Danio rerio Nucleolar transcription factor 1 (ubtf)

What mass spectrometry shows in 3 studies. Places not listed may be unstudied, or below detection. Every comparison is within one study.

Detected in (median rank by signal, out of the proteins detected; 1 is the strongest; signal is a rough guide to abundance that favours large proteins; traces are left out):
- sperm | no. 1000 of 4700 (1 study)
- larval trunk | no. 2400 of 5700 (1 study)
- PAC2 cells | no. 3500 of 6400 (1 study)